## Proximity labelling of C-terminally miniTurbo-tagged SMPD4 versus nuclear-targeted miniTurbo in human HEK293T cells

SMPD4 is a neutral sphingomyelinase that sits in the endoplasmic reticulum and nuclear envelope, and its loss causes a form of congenital microcephaly. HEK293T cells were transiently transfected with SMPD4 fused at its C-terminus to miniTurbo, an engineered biotin ligase that tags proteins within a few nanometres. After a short biotin pulse, biotinylated proteins were captured on streptavidin beads. The comparison is with cells expressing miniTurbo carrying a nuclear localization signal, which labels nucleoplasmic proteins.

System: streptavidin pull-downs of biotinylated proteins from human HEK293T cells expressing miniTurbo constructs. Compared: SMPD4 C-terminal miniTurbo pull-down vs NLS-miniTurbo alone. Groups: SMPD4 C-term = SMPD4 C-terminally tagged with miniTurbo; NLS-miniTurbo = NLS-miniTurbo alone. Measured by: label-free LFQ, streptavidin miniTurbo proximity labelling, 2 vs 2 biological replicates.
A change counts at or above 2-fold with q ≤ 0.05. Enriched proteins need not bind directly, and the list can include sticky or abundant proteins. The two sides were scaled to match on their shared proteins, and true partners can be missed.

Of 1164 proteins compared, 5 were enriched.

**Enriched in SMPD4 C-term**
{"Gene": "SMPD4", "Accession": "Q9NXE4", "Name": "Sphingomyelin phosphodiesterase 4", "Fold": "300×", "Consistent replicates": "2/2"}
{"Gene": "POM121C", "Accession": "A8CG34", "Name": "Nuclear envelope pore membrane protein POM 121C", "Fold": "18×", "Consistent replicates": "2/2"}
{"Gene": "EMD", "Accession": "P50402", "Name": "Emerin", "Fold": "9.8×", "Consistent replicates": "2/2"}
{"Gene": "RPL15", "Accession": "P61313", "Name": "Large ribosomal subunit protein eL15", "Fold": "4.1×", "Consistent replicates": "2/2"}
{"Gene": "RPL18", "Accession": "Q07020", "Name": "Large ribosomal subunit protein eL18", "Fold": "3.5×", "Consistent replicates": "2/2"}

SMPD4 itself leads because the overexpressed fusion labels itself. POM121C, a transmembrane nucleoporin, and emerin, an inner nuclear membrane protein, follow, which fits SMPD4 residing at the nuclear envelope. Because the reference ligase is nuclear, histones and other nucleoplasmic proteins tend to come out lower here, and the ribosomal proteins RPL15 and RPL18 may reflect ER-bound ribosomes or nonspecific binding to the beads.